HOS2 – Probable histone deacetylase HOS2 in Saccharomyces cerevisiae

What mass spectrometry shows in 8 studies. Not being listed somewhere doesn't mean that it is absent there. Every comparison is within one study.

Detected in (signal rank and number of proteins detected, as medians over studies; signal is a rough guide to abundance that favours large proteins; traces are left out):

cultured cells | #2600 of 4100 (5 studies, 1000 to 2700)

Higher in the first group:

42 °C for 30 min vs 25 °C, control strain [Saccharomyces cerevisiae anchor-away strain cells]: 3.7-fold (n=3)

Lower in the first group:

tunicamycin (4 h) vs untreated [wild-type Saccharomyces cerevisiae cells grown in SCD medium]: quantified only in WT untreated (n=4)
2 h glycerol at 37°C vs glucose, wild type [Saccharomyces cerevisiae BY4741 cells]: 1.6-fold (n=4)
desiccated and rehydrated soluble fraction vs total lysate [clarified lysate of Saccharomyces cerevisiae BY4742 cells from log-phase culture]: 1.7-fold (n=3)

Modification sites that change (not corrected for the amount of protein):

S434 phosphorylation (P53096): nitrogen starvation vs exponential growth, wild type [Saccharomyces cerevisiae wild-type cells grown in synthetic dextrose complete medium]: 1.7-fold lower (n=6)